# Proximity partners of the p53 isoform Δ40p53α in human U2OS cells (TurboID labelling) [1-287 of 574]

Δ40p53α lacks the first 39 residues of p53, which form the first transactivation domain. It retains the second transactivation region, the complete DNA-binding domain and the oligomerization domain, and it is the isoform that can still bind DNA with high affinity. A TurboID–Δ40p53α fusion was induced with tetracycline for 24 h in U2OS cells. Streptavidin-enriched biotinylated proteins were compared with those from cells expressing TurboID alone.

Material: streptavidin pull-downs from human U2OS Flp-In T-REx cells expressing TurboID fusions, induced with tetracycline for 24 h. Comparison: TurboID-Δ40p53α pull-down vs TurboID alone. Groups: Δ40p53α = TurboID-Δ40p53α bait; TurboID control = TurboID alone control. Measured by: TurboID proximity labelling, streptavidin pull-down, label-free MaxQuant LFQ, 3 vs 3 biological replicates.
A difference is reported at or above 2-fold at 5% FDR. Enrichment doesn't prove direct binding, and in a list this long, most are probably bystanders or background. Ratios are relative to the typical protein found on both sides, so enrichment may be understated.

Of 2395 proteins compared, 574 were enriched.

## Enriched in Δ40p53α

| Gene | Protein name | Fold change | Consistent replicates |
| --- | --- | --- | --- |
| NCL | Nucleolin | 44× | 3/3 |
| RPA1 | Replication protein A 70 kDa DNA-binding subunit | 40× | 3/3 |
| GTF3C4 | General transcription factor 3C polypeptide 4 | 28× | 3/3 |
| SUPT6H | Transcription elongation factor SPT6 | 26× | 3/3 |
| RPA2 | Replication protein A 32 kDa subunit | 23× | 3/3 |
| RNF40 | E3 ubiquitin-protein ligase BRE1B | 20× | 3/3 |
| FANCI | Fanconi anemia group I protein | 19× | 3/3 |
| HEXIM1 | Protein HEXIM1 | 16× | 3/3 |
| PPM1G | Protein phosphatase 1G | 16× | 3/3 |
| CDC73 | Parafibromin | 16× | 3/3 |
| HTATSF1 | 17S U2 SnRNP complex component HTATSF1 | 16× | 3/3 |
| RPA3 | Replication protein A 14 kDa subunit | 15× | 3/3 |
| TSR1 | Pre-rRNA-processing protein TSR1 homolog | 15× | 3/3 |
| STAG1 | Cohesin subunit SA-1 | 14× | 3/3 |
| RECQL | ATP-dependent DNA helicase Q1 | 14× | 3/3 |
| ZC3H13 | Zinc finger CCCH domain-containing protein 13 | 13× | 3/3 |
| KIF2C | Kinesin-like protein KIF2C | 12× | 3/3 |
| GTF2F2 | General transcription factor IIF subunit 2 | 12× | 3/3 |
| PSIP1 | PC4 and SFRS1-interacting protein | 12× | 3/3 |
| TRMT6 | tRNA (adenine(58)-N(1))-methyltransferase non-catalytic subunit TRM6 | 11× | 3/3 |
| GTF2E1 | General transcription factor IIE subunit 1 | 11× | 3/3 |
| SLC4A1AP | Kanadaptin | 11× | 3/3 |
| NELFA | Negative elongation factor A | 11× | 3/3 |
| DDX42 | ATP-dependent RNA helicase DDX42 | 10× | 3/3 |
| PAPSS1 | Bifunctional 3'-phosphoadenosine 5'-phosphosulfate synthase 1 | 10× | 3/3 |
| HLTF | Helicase-like transcription factor | 10× | 3/3 |
| MNAT1 | CDK-activating kinase assembly factor MAT1 | 9.9× | 3/3 |
| DIS3 | Exosome complex exonuclease RRP44 | 9.6× | 3/3 |
| POLA1 | DNA polymerase alpha catalytic subunit | 9.5× | 3/3 |
| ILKAP | Integrin-linked kinase-associated serine/threonine phosphatase 2C | 9.5× | 3/3 |
| NASP | Nuclear autoantigenic sperm protein | 9× | 3/3 |
| WBP11 | WW domain-binding protein 11 | 8.8× | 3/3 |
| VIRMA | Protein virilizer homolog | 8.7× | 3/3 |
| FAM50A/FAM50B | Protein FAM50A | 8.6× | 3/3 |
| RNF20 | E3 ubiquitin-protein ligase BRE1A | 8.4× | 3/3 |
| SMTN | Smoothelin | 8.3× | 3/3 |
| IRF2BP2 | Interferon regulatory factor 2-binding protein 2 | 8× | 3/3 |
| ZC3H4 | Zinc finger CCCH domain-containing protein 4 | 7.9× | 3/3 |
| CREBBP | CREB-binding protein | 7.7× | 3/3 |
| SAP130 | Histone deacetylase complex subunit SAP130 | 7.6× | 3/3 |
| GPKOW | G-patch domain and KOW motifs-containing protein | 7.6× | 3/3 |
| FUS | RNA-binding protein FUS | 7.3× | 3/3 |
| HAT1 | Histone acetyltransferase type B catalytic subunit | 7.3× | 3/3 |
| TRIM28 | Transcription intermediary factor 1-beta | 7.2× | 3/3 |
| RBM6 | RNA-binding protein 6 | 7.1× | 3/3 |
| RNMT | mRNA cap guanine-N(7) methyltransferase | 7× | 3/3 |
| PUS7 | Pseudouridylate synthase 7 homolog | 7× | 3/3 |
| CWC27 | Spliceosome-associated protein CWC27 homolog | 7× | 3/3 |
| NELFE | Negative elongation factor E | 6.9× | 3/3 |
| ACTR8 | Actin-related protein 8 | 6.7× | 3/3 |
| ESF1 | ESF1 homolog | 6.6× | 3/3 |
| XRCC5 | X-ray repair cross-complementing protein 5 | 6.6× | 3/3 |
| NBN | Nibrin | 6.5× | 3/3 |
| TPR | Nucleoprotein TPR | 6.5× | 3/3 |
| XRCC6 | X-ray repair cross-complementing protein 6 | 6.4× | 3/3 |
| BTAF1 | TATA-binding protein-associated factor 172 | 6.3× | 3/3 |
| ZNF131 | Zinc finger protein 131 | 6.3× | 3/3 |
| ZC3H11A | Zinc finger CCCH domain-containing protein 11A | 6.3× | 3/3 |
| AFF4 | AF4/FMR2 family member 4 | 6.2× | 3/3 |
| CDK2 | Cyclin-dependent kinase 2 | 6.2× | 3/3 |
| CUL2 | Cullin-2 | 6.2× | 3/3 |
| DFFA | DNA fragmentation factor subunit alpha | 6.2× | 3/3 |
| RBM12 | RNA-binding protein 12 | 6.1× | 3/3 |
| GTF3C1 | General transcription factor 3C polypeptide 1 | 6× | 3/3 |
| NCBP1 | Nuclear cap-binding protein subunit 1 | 5.9× | 3/3 |
| TRIM33 | E3 ubiquitin-protein ligase TRIM33 | 5.7× | 3/3 |
| SART3 | Spliceosome associated factor 3, U4/U6 recycling protein | 5.7× | 3/3 |
| KIF4A | Chromosome-associated kinesin KIF4A | 5.6× | 3/3 |
| WDHD1 | WD repeat and HMG-box DNA-binding protein 1 | 5.5× | 3/3 |
| DHX16 | Pre-mRNA-splicing factor ATP-dependent RNA helicase DHX16 | 5.5× | 3/3 |
| EXOSC6 | Exosome complex component MTR3 | 5.4× | 3/3 |
| ORC2 | Origin recognition complex subunit 2 | 5.4× | 3/3 |
| SHCBP1 | SHC SH2 domain-binding protein 1 | 5.4× | 3/3 |
| CSTF1 | Cleavage stimulation factor subunit 1 | 5.4× | 3/3 |
| CDCA5 | Sororin | 5.4× | 3/3 |
| USP5 | Ubiquitin carboxyl-terminal hydrolase 5 | 5.4× | 3/3 |
| WDR55 | WD repeat-containing protein 55 | 5.3× | 3/3 |
| USP7 | Ubiquitin carboxyl-terminal hydrolase 7 | 5.3× | 3/3 |
| ATN1 | Atrophin-1 | 5.3× | 3/3 |
| NOSIP | Nitric oxide synthase-interacting protein | 5.3× | 3/3 |
| EXOSC7 | Exosome complex component RRP42 | 5.3× | 3/3 |
| CIT | Citron Rho-interacting kinase | 5.3× | 3/3 |
| HNRNPA1/HNRNPA1L2/HNRNPA1L3 | Heterogeneous nuclear ribonucleoprotein A1 | 5.3× | 3/3 |
| CSTF3 | Cleavage stimulation factor subunit 3 | 5.3× | 3/3 |
| HNRNPA3 | Heterogeneous nuclear ribonucleoprotein A3 | 5.2× | 3/3 |
| CHTF18 | Chromosome transmission fidelity protein 18 homolog | 5.2× | 3/3 |
| PSME3IP1 | PSME3-interacting protein | 5.2× | 3/3 |
| NPM3 | Nucleoplasmin-3 | 5.2× | 3/3 |
| RSBN1L | Lysine-specific demethylase RSBN1L | 5.2× | 3/3 |
| PDS5A | Sister chromatid cohesion protein PDS5 homolog A | 5× | 3/3 |
| ANLN | Anillin | 5× | 3/3 |
| IK | Protein Red | 5× | 3/3 |
| RBM27 | RNA-binding protein 27 | 5× | 3/3 |
| USP22 | Ubiquitin carboxyl-terminal hydrolase 22 | 4.9× | 3/3 |
| KIF20A | Kinesin-like protein KIF20A | 4.9× | 3/3 |
| HNRNPF | Heterogeneous nuclear ribonucleoprotein F | 4.8× | 3/3 |
| ZMYM2 | Zinc finger MYM-type protein 2 | 4.8× | 3/3 |
| RAD21 | Double-strand-break repair protein rad21 homolog | 4.8× | 3/3 |
| POLE | DNA polymerase epsilon catalytic subunit A | 4.8× | 3/3 |
| SUGP1 | SURP and G-patch domain-containing protein 1 | 4.8× | 3/3 |
| BRD4 | Bromodomain-containing protein 4 | 4.7× | 3/3 |
| JPT1 | Jupiter microtubule associated homolog 1 | 4.7× | 3/3 |
| CCNK | Cyclin-K | 4.7× | 3/3 |
| NCAPD3 | Condensin-2 complex subunit D3 | 4.6× | 3/3 |
| CHAF1A | Chromatin assembly factor 1 subunit A | 4.6× | 3/3 |
| MCMBP | Mini-chromosome maintenance complex-binding protein | 4.6× | 3/3 |
| FEN1 | Flap endonuclease 1 | 4.5× | 3/3 |
| POLD1 | DNA polymerase delta catalytic subunit | 4.5× | 3/3 |
| STAG2 | Cohesin subunit SA-2 | 4.5× | 3/3 |
| SMARCA1 | SWI/SNF-related matrix-associated actin-dependent regulator of chromatin subfamily A member 1 | 4.5× | 3/3 |
| HNRNPUL1 | Heterogeneous nuclear ribonucleoprotein U-like protein 1 | 4.5× | 3/3 |
| LRWD1 | Leucine-rich repeat and WD repeat-containing protein 1 | 4.4× | 3/3 |
| MBD1 | Methyl-CpG-binding domain protein 1 | 4.4× | 3/3 |
| PINX1 | PIN2/TERF1-interacting telomerase inhibitor 1 | 4.3× | 3/3 |
| ZCCHC8 | Zinc finger CCHC domain-containing protein 8 | 4.3× | 3/3 |
| CCAR1 | Cell division cycle and apoptosis regulator protein 1 | 4.3× | 3/3 |
| MCM3 | DNA replication licensing factor MCM3 | 4.3× | 3/3 |
| CTDP1 | RNA polymerase II subunit A C-terminal domain phosphatase | 4.3× | 3/3 |
| PRCC | Proline-rich protein PRCC | 4.2× | 3/3 |
| FUBP1 | Far upstream element-binding protein 1 | 4.2× | 3/3 |
| NPM1 | Nucleophosmin | 4.2× | 3/3 |
| EXOSC9 | Exosome complex component RRP45 | 4.1× | 3/3 |
| GLYR1 | Cytokine-like nuclear factor N-PAC | 4.1× | 3/3 |
| SCAF11 | Protein SCAF11 | 4.1× | 3/3 |
| SRFBP1 | Serum response factor-binding protein 1 | 4× | 3/3 |
| FNBP4 | Formin-binding protein 4 | 4× | 3/3 |
| AASDHPPT | L-aminoadipate-semialdehyde dehydrogenase-phosphopantetheinyl transferase | 4× | 3/3 |
| ANXA1 | Annexin A1 | 3.9× | 3/3 |
| RBBP7 | Histone-binding protein RBBP7 | 3.9× | 3/3 |
| ZNF217 | Zinc finger protein 217 | 3.9× | 3/3 |
| SMARCAL1 | SWI/SNF-related matrix-associated actin-dependent regulator of chromatin subfamily A-like protein 1 | 3.9× | 3/3 |
| STRBP | Spermatid perinuclear RNA-binding protein | 3.9× | 3/3 |
| SIN3A | Paired amphipathic helix protein Sin3a | 3.8× | 3/3 |
| MSH3 | DNA mismatch repair protein Msh3 | 3.8× | 3/3 |
| HNRNPA2B1 | Heterogeneous nuclear ribonucleoproteins A2/B1 | 3.8× | 3/3 |
| MAGOH/MAGOHB | Protein mago nashi homolog | 3.8× | 3/3 |
| CDKN2AIP | CDKN2A-interacting protein | 3.8× | 3/3 |
| PCNP | PEST proteolytic signal-containing nuclear protein | 3.8× | 3/3 |
| SRBD1 | S1 RNA-binding domain-containing protein 1 | 3.8× | 3/3 |
| EXOSC2 | Exosome complex component RRP4 | 3.7× | 3/3 |
| RBBP4 | Histone-binding protein RBBP4 | 3.7× | 3/3 |
| SMC3 | Structural maintenance of chromosomes protein 3 | 3.7× | 3/3 |
| ORC4 | Origin recognition complex subunit 4 | 3.7× | 3/3 |

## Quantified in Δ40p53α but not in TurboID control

| Gene | Protein name | Replicates detected |
| --- | --- | --- |
| TP53 | Cellular tumor antigen p53 | 3/3 |
| HMGB1/HMGB1P1 | High mobility group protein B1 | 3/3 |
| SMAP | Small acidic protein | 3/3 |
| PABPN1 | Polyadenylate-binding protein 2 | 3/3 |
| RBM5 | RNA-binding protein 5 | 3/3 |
| HDGF | Hepatoma-derived growth factor | 3/3 |
| HMGB2 | High mobility group protein B2 | 3/3 |
| ZNF207 | BUB3-interacting and GLEBS motif-containing protein ZNF207 | 3/3 |
| HDGFL2 | Hepatoma-derived growth factor-related protein 2 | 3/3 |
| RTF1 | RNA polymerase-associated protein RTF1 homolog | 3/3 |
| GTF2E2 | Transcription initiation factor IIE subunit beta | 3/3 |
| KIAA1143 | Uncharacterized protein KIAA1143 | 3/3 |
| RTF2 | Replication termination factor 2 | 3/3 |
| MECP2 | Methyl-CpG-binding protein 2 | 3/3 |
| API5 | Apoptosis inhibitor 5 | 3/3 |
| DNAJC17 | DnaJ homolog subfamily C member 17 | 3/3 |
| SUB1 | Activated RNA polymerase II transcriptional coactivator p15 | 3/3 |
| ZRANB2 | Zinc finger Ran-binding domain-containing protein 2 | 3/3 |
| UBE2T | Ubiquitin-conjugating enzyme E2 T | 3/3 |
| DNMT1 | DNA (cytosine-5)-methyltransferase 1 | 3/3 |
| CIAPIN1 | Anamorsin | 3/3 |
| RB1 | Retinoblastoma-associated protein | 3/3 |
| CNN2 | Calponin-2 | 3/3 |
| SEPHS1 | Selenide, water dikinase 1 | 3/3 |
| PHAX | Phosphorylated adapter RNA export protein | 3/3 |
| SET | Protein SET | 3/3 |
| NFIC | Nuclear factor 1 C-type | 3/3 |
| CFDP1 | Craniofacial development protein 1 | 3/3 |
| SCAF4 | SR-related and CTD-associated factor 4 | 3/3 |
| CWF19L1 | CWF19-like protein 1 | 3/3 |
| KIFC1 | Kinesin-like protein KIFC1 | 3/3 |
| ATF2 | Cyclic AMP-dependent transcription factor ATF-2 | 3/3 |
| ARID4B | AT-rich interactive domain-containing protein 4B | 3/3 |
| ENSA | Alpha-endosulfine | 3/3 |
| DNAJC8 | DnaJ homolog subfamily C member 8 | 3/3 |
| GTF2F1 | General transcription factor IIF subunit 1 | 3/3 |
| GPATCH11 | G patch domain-containing protein 11 | 3/3 |
| SNX3 | Sorting nexin-3 | 3/3 |
| PPP4R3B | Serine/threonine-protein phosphatase 4 regulatory subunit 3B | 3/3 |
| CCNT2 | Cyclin-T2 | 3/3 |
| PPP4R2 | Serine/threonine-protein phosphatase 4 regulatory subunit 2 | 3/3 |
| ASF1B | Histone chaperone ASF1B | 3/3 |
| RCC2 | Protein RCC2 | 3/3 |
| ATF7IP | Activating transcription factor 7-interacting protein 1 | 3/3 |
| DUT | Deoxyuridine 5'-triphosphate nucleotidohydrolase, mitochondrial | 3/3 |
| DSN1 | Kinetochore-associated protein DSN1 homolog | 3/3 |
| PPP4R3A | Serine/threonine-protein phosphatase 4 regulatory subunit 3A | 3/3 |
| PHF2 | Lysine-specific demethylase PHF2 | 3/3 |
| MYSM1 | Deubiquitinase MYSM1 | 3/3 |
| SDE2 | Splicing regulator SDE2 | 3/3 |
| POLDIP3 | Polymerase delta-interacting protein 3 | 3/3 |
| HSF1 | Heat shock factor protein 1 | 3/3 |
| PRPF18 | Pre-mRNA-splicing factor 18 | 3/3 |
| HMCES | Abasic site processing protein HMCES | 3/3 |
| CCNA2 | Cyclin-A2 | 3/3 |
| NSD3 | Histone-lysine N-methyltransferase NSD3 | 3/3 |
| EDF1 | Endothelial differentiation-related factor 1 | 3/3 |
| RAD18 | E3 ubiquitin-protein ligase RAD18 | 3/3 |
| C2orf49 | Ashwin | 3/3 |
| CENPU | Centromere protein U | 3/3 |
| FAM98B | Protein FAM98B | 3/3 |
| RAMAC/RAMACL | RNA guanine-N7 methyltransferase activating subunit | 3/3 |
| ING1 | Inhibitor of growth protein 1 | 3/3 |
| PBK | Lymphokine-activated killer T-cell-originated protein kinase | 3/3 |
| EP300 | Histone acetyltransferase p300 | 3/3 |
| PRKRIP1 | PRKR-interacting protein 1 | 3/3 |
| YJU2 | Splicing factor YJU2 | 3/3 |
| CDC23 | Cell division cycle protein 23 homolog | 3/3 |
| L3MBTL3 | Lethal(3)malignant brain tumor-like protein 3 | 3/3 |
| MLLT1 | Protein ENL | 3/3 |
| SCML2 | Sex comb on midleg-like protein 2 | 3/3 |
| NCBP3 | Nuclear cap-binding protein subunit 3 | 3/3 |
| ZMYND8 | MYND-type zinc finger-containing chromatin reader ZMYND8 | 3/3 |
| MAFG | Transcription factor MafG | 3/3 |
| PPIL4 | Peptidyl-prolyl cis-trans isomerase-like 4 | 3/3 |
| BRD2 | Bromodomain-containing protein 2 | 3/3 |
| ELAVL1 | ELAV-like protein 1 | 3/3 |
| BMI1 | Polycomb complex protein BMI-1 | 3/3 |
| RRP15 | RRP15-like protein | 3/3 |
| MORC2 | ATPase MORC2 | 3/3 |
| COIL | Coilin | 3/3 |
| CDCA8 | Borealin | 3/3 |
| LIG1 | DNA ligase 1 | 3/3 |
| SAMHD1 | Deoxynucleoside triphosphate triphosphohydrolase SAMHD1 | 3/3 |
| UNG | Uracil-DNA glycosylase | 3/3 |
| SNX5 | Sorting nexin-5 | 3/3 |
| VPS72 | Vacuolar protein sorting-associated protein 72 homolog | 3/3 |
| NUSAP1 | Nucleolar and spindle-associated protein 1 | 3/3 |
| NCBP2 | Nuclear cap-binding protein subunit 2 | 3/3 |
| ZFX/ZFY | Zinc finger X-chromosomal protein | 3/3 |
| POLR3G | DNA-directed RNA polymerase III subunit RPC7 | 3/3 |
| MAFF | Transcription factor MafF | 3/3 |
| C1orf52 | UPF0690 protein C1orf52 | 3/3 |
| HNRNPAB | Heterogeneous nuclear ribonucleoprotein A/B | 3/3 |
| ZBTB7A | Zinc finger and BTB domain-containing protein 7A | 3/3 |
| FOXP4 | Forkhead box protein P4 | 3/3 |
| RECQL5 | ATP-dependent DNA helicase Q5 | 3/3 |
| TGIF2LX/TGIF2LY | Homeobox protein TGIF2LX | 3/3 |
| SSB | Lupus La protein | 3/3 |
| RANBP3 | Ran-binding protein 3 | 3/3 |
| TCEAL4 | Transcription elongation factor A protein-like 4 | 3/3 |
| MAPRE1 | Microtubule-associated protein RP/EB family member 1 | 3/3 |
| TLE3 | Transducin-like enhancer protein 3 | 3/3 |
| NCOA2 | Nuclear receptor coactivator 2 | 3/3 |
| PPWD1 | Peptidylprolyl isomerase domain and WD repeat-containing protein 1 | 3/3 |
| TRMT1 | tRNA (guanine(26)-N(2))-dimethyltransferase | 3/3 |
| OGFOD1 | Prolyl 3-hydroxylase OGFOD1 | 3/3 |
| PRC1 | Protein regulator of cytokinesis 1 | 3/3 |
| SMNDC1 | Survival of motor neuron-related-splicing factor 30 | 3/3 |
| PPME1 | Protein phosphatase methylesterase 1 | 3/3 |
| CREB5 | Cyclic AMP-responsive element-binding protein 5 | 3/3 |
| TEAD1 | Transcriptional enhancer factor TEF-1 | 3/3 |
| NFIB | Nuclear factor 1 B-type | 3/3 |
| MSL1 | Male-specific lethal 1 homolog | 3/3 |
| SIX4 | Homeobox protein SIX4 | 3/3 |
| PPP1CB | Serine/threonine-protein phosphatase PP1-beta catalytic subunit | 3/3 |
| GNL3L | Guanine nucleotide-binding protein-like 3-like protein | 3/3 |
| ZHX2 | Zinc fingers and homeoboxes protein 2 | 3/3 |
| CGGBP1 | CGG triplet repeat-binding protein 1 | 3/3 |
| MAD1L1 | Mitotic spindle assembly checkpoint protein MAD1 | 3/3 |
| NAA50 | N-alpha-acetyltransferase 50 | 3/3 |
| AIP | AH receptor-interacting protein | 3/3 |
| SUDS3 | Sin3 histone deacetylase corepressor complex component SDS3 | 3/3 |
| KDM5C | Lysine-specific demethylase 5C | 3/3 |
| CRIP2 | Cysteine-rich protein 2 | 3/3 |
| NUDCD1 | NudC domain-containing protein 1 | 3/3 |
| TERF2 | Telomeric repeat-binding factor 2 | 3/3 |
| IRF2BPL | Probable E3 ubiquitin-protein ligase IRF2BPL | 3/3 |
| WTAP | Pre-mRNA-splicing regulator WTAP | 3/3 |
| PPP1R8 | Nuclear inhibitor of protein phosphatase 1 | 3/3 |
| NIFK | MKI67 FHA domain-interacting nucleolar phosphoprotein | 3/3 |
| GID8 | Glucose-induced degradation protein 8 homolog | 3/3 |
| UBXN7 | UBX domain-containing protein 7 | 3/3 |
| RNASEH2B | Ribonuclease H2 subunit B | 3/3 |
| AFF1 | AF4/FMR2 family member 1 | 3/3 |
| DNAJB1 | DnaJ homolog subfamily B member 1 | 3/3 |
| PHC2 | Polyhomeotic-like protein 2 | 3/3 |
| ALKBH2 | DNA oxidative demethylase ALKBH2 | 3/3 |
| TUT1 | Speckle targeted PIP5K1A-regulated poly(A) polymerase | 3/3 |
| WBP4 | WW domain-binding protein 4 | 3/3 |
| EXOSC8 | Exosome complex component RRP43 | 3/3 |
| NECAP1 | Adaptin ear-binding coat-associated protein 1 | 3/3 |
| UBN2 | Ubinuclein-2 | 3/3 |
| ESCO2 | N-acetyltransferase ESCO2 | 3/3 |

The enriched set is dominated by DNA- and chromatin-associated proteins. It includes all three RPA subunits, nucleolin and nucleophosmin, and general transcription factors (GTF2F2, GTF2E1, and GTF2E2 detected only with the bait), together with TFIIH components MNAT1 and ERCC3. This fits a folded, DNA-binding p53 variant located on chromatin. Endogenous wild-type p53 in U2OS cells also contributes to the TP53 signal.